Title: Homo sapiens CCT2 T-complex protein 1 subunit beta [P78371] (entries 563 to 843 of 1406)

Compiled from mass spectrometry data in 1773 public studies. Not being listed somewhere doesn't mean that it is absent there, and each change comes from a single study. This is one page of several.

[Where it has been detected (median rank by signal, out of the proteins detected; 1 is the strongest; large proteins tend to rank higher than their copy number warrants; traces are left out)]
• breast tumor; rank 220 of 3200 (9 studies, middle half 170 to 530)
• endothelial cells; rank 200 of 2700 (2 studies, 110 to 290)
• naive B cells; rank 220 of 3300 (2 studies, 120 to 320)
• NIH:OVCAR-3 cells; rank 270 of 4900 (1 study)
• induced hepatocytes; rank 300 of 5900 (1 study)
• chronic lymphocytic leukemia cells; rank 240 of 3800 (3 studies, 110 to 340)
• cartilage chondrocytes; rank 220 of 3100 (1 study)
• intestinal organoids; rank 130 of 1200 (2 studies, 120 to 150)
• glioblastoma tumor; rank 220 of 3100 (1 study)
• KM12C cells; rank 320 of 6800 (1 study)
• HFF-1 cells (Homo sapiens with Monkeypox virus); rank 220 of 3000 (1 study)
• KM12SM cells; rank 320 of 6700 (1 study)
• mobilized peripheral blood CD34+ cells; rank 360 of 8300 (1 study)
• CD8+ T cells; rank 190 of 2400 (4 studies, 130 to 300)
• BJ fibroblasts; rank 200 of 2500 (1 study)
• monocyte-derived mature dendritic cells (Homo sapiens with Human alphaherpesvirus 2); rank 250 of 3900 (1 study)
• iPSC-derived cardiomyocyte differentiation culture; rank 260 of 4400 (1 study)
• OVSAHO cells; rank 280 of 5000 (1 study)
• iPSC-derived astrocytes; rank 330 of 6800 (4 studies, 130 to 790)
• craniopharyngioma; rank 240 of 3600 (1 study)
• ovarian carcinoma; rank 270 of 4400 (1 study)
• dentate gyrus; rank 280 of 4900 (1 study)
• colon goblet cells; rank 330 of 6800 (1 study)
• peripheral blood mononuclear cells; rank 310 of 5900 (5 studies, 160 to 490)
• pelvis bone marrow; rank 300 of 5500 (1 study)
• red blood cells; rank 89 of 490 (9 studies, middle half 74 to 110)
• retina; rank 260 of 4100 (2 studies, 170 to 350)
• Merkel cell carcinoma xenograft tumor (Homo sapiens with Mus musculus); rank 420 of 11000 (1 study)
• HFF cells infected with parasites (Toxoplasma gondii with Homo sapiens); rank 260 of 4000 (1 study)
• PANC-1 and stellate cell co-culture; rank 190 of 2200 (1 study)
• small airway; rank 210 of 2600 (1 study)
• honeycomb cyst airway; rank 240 of 3500 (1 study)
• lung endothelial cells; rank 380 of 8500 (1 study)
• kidney endothelial cells; rank 380 of 8500 (1 study)
• endothelial colony forming cells; rank 370 of 8300 (1 study)
• MCF7 and T47D cells; rank 350 of 7400 (1 study)
• paraganglioma; rank 240 of 3500 (1 study)
• HFF-1 cells; rank 280 of 4700 (4 studies, 130 to 400)
• peripheral blood AML blasts; rank 310 of 5500 (1 study)
• IMR-90 cells; rank 360 of 7500 (1 study)
• HEK293T cells (Homo sapiens with Human immunodeficiency virus 2); rank 120 of 820 (1 study)
• epidermis of skin equivalent; rank 250 of 3700 (1 study)
• air-liquid interface bronchial epithelial cultures (Homo sapiens with Rhinovirus C); rank 180 of 1900 (1 study)
• melanoma; rank 350 of 7300 (3 studies, 250 to 760)
• ventricular zone; rank 210 of 2600 (1 study)
• pheochromocytoma cells; rank 250 of 3600 (1 study)
• monocytes; rank 220 of 2900 (4 studies, 190 to 460)
• OMM2.5 cells; rank 240 of 3400 (1 study)
• mammary xenograft tumor (Homo sapiens with Mus musculus); rank 380 of 8100 (1 study)
• CD8+ CAR-T cells; rank 330 of 6400 (1 study)
• colorectal tumor; rank 260 of 4000 (5 studies, 180 to 510)
• mature monocyte-derived dendritic cells (Homo sapiens with human herpesvirus 2); rank 260 of 3800 (1 study)
• leukemic stem/progenitor cells; rank 370 of 7800 (1 study)
• dermal fibroblasts; rank 310 of 5300 (10 studies, middle half 170 to 500)
• mature monocyte-derived dendritic cells; rank 260 of 3800 (1 study)
• QH cells; rank 250 of 3500 (1 study)
• H1975 cells; rank 240 of 3000 (1 study)
• lung tumor; rank 300 of 4700 (5 studies, 160 to 720)
• T24 cells; rank 240 of 3000 (3 studies, 100 to 710)
• pancreas; rank 260 of 3600 (6 studies, 25 to 960)
• placental villi (Homo sapiens with Zika virus); rank 250 of 3200 (1 study)
• KCNR cells; rank 410 of 8700 (1 study)
• cerebellum; rank 270 of 3700 (5 studies, 150 to 570)
• platelets; rank 240 of 3100 (7 studies, 190 to 400)
• colon mucosa; rank 270 of 3700 (4 studies, 240 to 370)
• cardiac endothelial cells; rank 400 of 8400 (1 study)
• monocyte-derived mature dendritic cells; rank 270 of 3900 (1 study)
• proximal tubular epithelial cells; rank 350 of 6400 (1 study)
• iPSC-derived skeletal muscle cells; rank 150 of 1200 (1 study)
• THP-1 macrophages (Homo sapiens with Vaccinia virus); rank 380 of 7200 (1 study)
• glioblastoma; rank 260 of 3400 (8 studies, middle half 160 to 360)
• blood platelets; rank 190 of 1900 (3 studies, 130 to 400)
• BEAS-2B cells; rank 220 of 2500 (3 studies, 130 to 220)
• Purkinje cells; rank 260 of 3400 (1 study)
• neural progenitor cells; rank 340 of 5700 (5 studies, 96 to 370)
• KGN cells; rank 280 of 4100 (3 studies, 240 to 390)
• endometrial stromal cells; rank 160 of 1300 (1 study)
• EBC-1 cells; rank 320 of 5000 (2 studies, 250 to 380)
• liver endothelial cells; rank 410 of 8400 (1 study)
• upper respiratory tract swabs (Homo sapiens with Severe acute respiratory syndrome coronavirus 2); rank 160 of 1200 (1 study)
• TIG-3 cells; rank 370 of 6700 (1 study)
• blood outgrowth endothelial cells; rank 410 of 8300 (1 study)
• bone marrow stromal cells; rank 240 of 2800 (2 studies, 200 to 280)
• CD8+ T cell clones; rank 240 of 2800 (1 study)
• MDA-MB-435 cells; rank 210 of 2000 (1 study)
• placental villi; rank 260 of 3200 (1 study)
• N/TERT-1 keratinocytes; rank 380 of 6900 (1 study)
• neural retina; rank 130 of 810 (1 study)
• right atrium; rank 330 of 5200 (2 studies, 230 to 440)
• skull bone marrow; rank 310 of 4300 (1 study)
• OVCAR-3 cells; rank 400 of 7300 (3 studies, 200 to 440)
• Tig120 fibroblasts; rank 270 of 3500 (1 study)
• ABC-1 cells; rank 270 of 3300 (1 study)
• monocyte-derived mature dendritic cells (Homo sapiens with Human alphaherpesvirus 1); rank 290 of 3900 (1 study)
• AML blasts; rank 350 of 5800 (2 studies, 230 to 480)
• skin fibroblasts; rank 290 of 3900 (10 studies, middle half 180 to 390)
• brain organoids (Homo sapiens with Oropouche virus); rank 340 of 5200 (1 study)
• bone marrow mesenchymal progenitor cells; rank 280 of 3500 (1 study)
• adipose-derived stem cells; rank 260 of 3100 (1 study)
• intervertebral disc; rank 180 of 1400 (1 study)
• OMM2.3 cells; rank 270 of 3300 (1 study)
• iPSC-derived midbrain progenitor cells; rank 390 of 6700 (1 study)
• transplanted colon organoids; rank 330 of 4700 (1 study)
• hippocampus; rank 310 of 4100 (4 studies, 230 to 450)
• amygdala; rank 200 of 1700 (1 study)
• RERF-LC-KJ cells; rank 280 of 3300 (1 study)
• bone marrow mesenchymal stromal cells; rank 340 of 4800 (2 studies, 160 to 530)
• HD-MB03 cells; rank 330 of 4300 (2 studies, 190 to 460)
• brown adipocytes; rank 280 of 3100 (1 study)
• iPSC-derived neural stem cells (Homo sapiens with Zika virus); rank 190 of 1500 (1 study)
• NCI-H292 cells; rank 230 of 2000 (1 study)
• synovial membrane; rank 420 of 7000 (1 study)
• pancreatic tumor; rank 360 of 5100 (4 studies, 270 to 430)
• oral squamous cell carcinoma tissue; rank 210 of 1700 (1 study)
• Huh7 cells (Homo sapiens with Dengue virus); rank 220 of 1800 (1 study)
• teratoma; rank 300 of 3400 (1 study)
• pluripotent stem cells; rank 390 of 5600 (1 study)
• dorsolateral prefrontal cortex; rank 270 of 2800 (1 study)
• H292 cells; rank 210 of 1700 (1 study)
• fibroblasts (Homo sapiens with Human betaherpesvirus 5); rank 430 of 6900 (1 study)
• monocyte-derived dendritic cells; rank 240 of 2100 (1 study)
• diffuse intrinsic pontine glioma cells; rank 260 of 2600 (1 study)
• H441 cells; rank 460 of 7600 (3 studies, 440 to 630)
• pancreatic islets; rank 360 of 4700 (3 studies, 250 to 460)
• adrenal gland; rank 420 of 6300 (3 studies, 270 to 620)
• tumor-associated macrophages; rank 360 of 4700 (2 studies, 150 to 570)
• adrenal medulla; rank 260 of 2400 (1 study)
• kidney cortex; rank 300 of 3100 (3 studies, 300 to 410)
• RT-112 cells; rank 270 of 2600 (2 studies, 33 to 510)
• differentiated SH-SY5Y cells; rank 200 of 1300 (1 study)
• breast; rank 260 of 2300 (6 studies, 170 to 470)
• vertebra bone marrow; rank 400 of 5400 (1 study)
• cytotrophoblast progenitor cells; rank 290 of 2900 (1 study)
• 3D intestinal model; rank 180 of 1100 (1 study)
• liver spheroids; rank 330 of 3700 (2 studies, 320 to 350)
• low-density neutrophils; rank 310 of 3200 (1 study)
• jejunal mucosa; rank 440 of 6400 (1 study)
• iPSC-derived endothelial cells; rank 450 of 6700 (1 study)
• microglia; rank 470 of 7200 (1 study)
• middle temporal gyrus; rank 320 of 3200 (1 study)
• kidney organoids; rank 350 of 3800 (2 studies, 300 to 390)
• SNU-387 cells; rank 440 of 6300 (2 studies, 370 to 520)
• pleura; rank 420 of 5500 (1 study)
• colorectal adenoma; rank 410 of 5200 (2 studies, 370 to 440)
• colon; rank 370 of 4300 (9 studies, middle half 360 to 480)
• sensorimotor cortex; rank 320 of 3200 (1 study)
• myotubes; rank 280 of 2500 (3 studies, 92 to 580)
• ileum; rank 340 of 3500 (1 study)
• cerebral cortex; rank 390 of 4600 (6 studies, 55 to 600)
• OV231 cells; rank 490 of 7200 (1 study)
• adipose tissue mast cells; rank 310 of 3000 (1 study)
• LGG275 astrocytoma cells; rank 420 of 5300 (1 study)
• epidermis; rank 260 of 2100 (4 studies, 220 to 540)
• bone marrow; rank 360 of 3800 (2 studies, 250 to 470)
• embryo; rank 200 of 1200 (1 study)
• intestinal organoid monolayers (Homo sapiens with microbial community); rank 470 of 6300 (1 study)
• cardiac organoids; rank 430 of 5200 (2 studies, 190 to 670)
• endometrium; rank 370 of 4000 (1 study)
• limbal epithelial stem cells; rank 380 of 4100 (1 study)
• cardiac microtissue; rank 340 of 3300 (1 study)
• pancreatic stellate cells; rank 320 of 2800 (2 studies, 47 to 590)
• KURAMOCHI cells; rank 430 of 5100 (1 study)
• nasal mucosa; rank 300 of 2400 (2 studies, 260 to 340)
• skin mast cells; rank 330 of 2900 (1 study)
• foreskin fibroblasts; rank 340 of 3000 (3 studies, 210 to 390)
• macrophages; rank 370 of 3600 (2 studies, 300 to 440)
• iPSC-derived microglia; rank 430 of 4800 (4 studies, 200 to 500)
• urinary bladder; rank 340 of 3100 (2 studies, 260 to 430)
• adipocytes; rank 380 of 3700 (2 studies, 71 to 690)
• pancreatic ductal adenocarcinoma xenograft (Homo sapiens with Mus musculus); rank 330 of 2800 (1 study)
• medulla oblongata; rank 340 of 2900 (1 study)
• exocrine pancreas parenchyma; rank 310 of 2500 (1 study)
• 3D intestinal model (Homo sapiens with Entamoeba histolytica); rank 220 of 1200 (1 study)
• K029A cells; rank 520 of 6600 (1 study)
• choroid plexus organoids; rank 510 of 6300 (1 study)
• brain; rank 440 of 4700 (5 studies, 230 to 580)
• jejunal enterocytes; rank 510 of 6200 (1 study)
• cardiac fibroblasts; rank 370 of 3200 (2 studies, 120 to 620)
• head and neck squamous cell carcinoma tumor; rank 630 of 9200 (1 study)
• aortic smooth muscle cells; rank 480 of 5300 (1 study)
• C3A cells; rank 380 of 3400 (1 study)
• thoracic aorta; rank 540 of 6800 (1 study)
• CuFi-5 cells; rank 400 of 3700 (1 study)
• high-grade glioma; rank 390 of 3500 (2 studies, 260 to 520)
• ascending colon; rank 320 of 2300 (1 study)
• SaOS-2 cells; rank 490 of 5400 (2 studies, 24 to 950)
• neutrophils; rank 370 of 3100 (4 studies, 140 to 470)
• testicular peritubular cells; rank 340 of 2600 (2 studies, 220 to 460)
• iPSC-derived neural stem cells (Homo sapiens with Dengue virus); rank 260 of 1500 (1 study)
• HCT-15 cells; rank 520 of 5900 (2 studies, 210 to 820)
• iPSC-derived neural stem cells; rank 260 of 1500 (1 study)
• epithelium overlying fibroblastic foci; rank 340 of 2500 (1 study)
• left atrium; rank 490 of 5300 (1 study)
• cultured adipocytes; rank 530 of 6000 (1 study)
• ReN-derived astrocytes; rank 330 of 2300 (1 study)
• thyroid gland; rank 430 of 4000 (3 studies, 270 to 510)
• HMC3 cells; rank 610 of 8100 (2 studies, 190 to 1000)
• meninges; rank 360 of 2800 (2 studies, 350 to 380)
• ocular surface; rank 280 of 1600 (1 study)
• temporal lobe; rank 430 of 3800 (1 study)
• glomerulus; rank 300 of 1800 (5 studies, 200 to 750)
• brainstem; rank 440 of 4000 (1 study)
• skin; rank 380 of 2900 (13 studies, middle half 320 to 440)
• PEO1 cells; rank 560 of 6300 (1 study)
• bile; rank 320 of 2000 (2 studies, 270 to 360)
• blood; rank 220 of 950 (3 studies, 160 to 250)
• skull; rank 460 of 4200 (2 studies, 280 to 640)
• gastric tumor tissue immune cells; rank 290 of 1600 (1 study)
• visceral adipose tissue; rank 340 of 2300 (3 studies, 310 to 500)
• olfactory bulb; rank 400 of 3000 (2 studies, 220 to 580)
• temporal cortex; rank 500 of 4800 (2 studies, 490 to 510)
• esophagus; rank 380 of 2800 (6 studies, 180 to 770)
• lung; rank 400 of 3100 (11 studies, middle half 310 to 630)
• colon submucosa/wall; rank 400 of 3000 (1 study)
• liver; rank 500 of 4700 (21 studies, middle half 430 to 730)
• articular chondrocytes; rank 470 of 4000 (2 studies, 420 to 510)
• CaOV3 cells; rank 530 of 5000 (1 study)
• prostate tumor orthograft (Homo sapiens with Mus musculus); rank 400 of 3000 (1 study)
• differentiated neurons; rank 420 of 3200 (1 study)
• parietal cortex; rank 460 of 3700 (1 study)
• occipital cortex; rank 460 of 3800 (1 study)
• umbilical artery; rank 170 of 500 (1 study)
• seminal plasma; rank 210 of 780 (1 study)
• lung adenocarcinoma cells; rank 570 of 5600 (3 studies, 540 to 1000)
• monocyte-derived macrophages; rank 470 of 3900 (10 studies, middle half 260 to 570)
• prefrontal cortex; rank 310 of 1600 (3 studies, 240 to 330)
• 3D bone model; rank 440 of 3300 (1 study)
• LN-18 cells; rank 360 of 2300 (1 study)
• uterosacral ligament; rank 230 of 870 (1 study)
• glomeruli; rank 480 of 3800 (2 studies, 300 to 660)
• AML cells; rank 600 of 6000 (3 studies, 200 to 610)
• maternal-fetal contact region; rank 270 of 1200 (1 study)
• HSC-6 cells; rank 440 of 3200 (1 study)
• exocrine pancreas; rank 600 of 5800 (2 studies, 550 to 640)
• thrombus; rank 330 of 1800 (2 studies, 210 to 450)
• hepatocyte spheroids; rank 450 of 3200 (3 studies, 350 to 600)
• infrarenal aorta; rank 390 of 2300 (1 study)
• spleen; rank 450 of 3200 (1 study)
• carotid atherosclerotic plaque; rank 440 of 3000 (2 studies, 220 to 660)
• intervertebral disc (Homo sapiens with Mycobacterium tuberculosis); rank 300 of 1400 (1 study)
• mural thrombus; rank 330 of 1700 (1 study)
• proximal colon; rank 320 of 1600 (1 study)
• distal colon; rank 320 of 1600 (1 study)
• gastric tumor tissue; rank 320 of 1500 (1 study)
• sural nerve; rank 250 of 920 (1 study)
• hepatic progenitor cells; rank 480 of 3400 (1 study)
• frontal cortex; rank 490 of 3500 (6 studies, 190 to 530)
• iPSC-derived macrophages; rank 560 of 4500 (4 studies, 200 to 640)
• blood neutrophils; rank 490 of 3500 (10 studies, middle half 360 to 650)
• B cells; rank 450 of 2900 (3 studies, 340 to 480)
• lung airway cells; rank 330 of 1500 (1 study)
• dermis; rank 400 of 2300 (3 studies, 300 to 720)
• kidney; rank 440 of 2700 (10 studies, middle half 290 to 470)
• MSTO-211H spheroids; rank 160 of 360 (1 study)
• primary hepatocytes; rank 600 of 4900 (3 studies, 580 to 650)
• pancreatic tumor epithelium; rank 480 of 3200 (1 study)
• synovial fibroblasts; rank 540 of 4100 (2 studies, 180 to 910)
• skin tumor; rank 690 of 6500 (1 study)
• mammary gland; rank 260 of 950 (1 study)
• HepaRG cells; rank 400 of 2200 (3 studies, 190 to 400)
• meningioma; rank 340 of 1600 (2 studies, 300 to 390)
• endometrial organoids; rank 280 of 1100 (1 study)
• left atrial appendage; rank 400 of 2200 (1 study)
• prostate; rank 440 of 2500 (5 studies, 190 to 660)
• semen; rank 310 of 1300 (2 studies, 250 to 370)
• rectal cancer; rank 550 of 4000 (1 study)
• melanoma tumor; rank 460 of 2700 (1 study)
• heart left ventricle; rank 490 of 3100 (5 studies, 280 to 760)
• hepatocyte-like cells; rank 510 of 3300 (1 study)
• circulating osteoprogenitor cells; rank 480 of 2900 (1 study)
• oral squamous cell carcinoma; rank 610 of 4600 (1 study)
• uterine fluid; rank 440 of 2400 (1 study)
• menstrual blood-derived mesenchymal stem cells; rank 320 of 1300 (1 study)
• hepatocytes; rank 540 of 3500 (7 studies, 400 to 760)
• ileal surface epithelium; rank 300 of 1100 (1 study)
• terminal ileum; rank 360 of 1500 (1 study)
• metastatic pancreatic ductal adenocarcinoma tumor; rank 780 of 7000 (1 study)
• subcutaneous adipose tissue; rank 520 of 3100 (4 studies, 260 to 1100)
• esophageal epithelium; rank 470 of 2500 (1 study)
• fibroblastic foci; rank 420 of 2000 (2 studies, 370 to 480)
• anterior lens capsule; rank 700 of 5500 (1 study)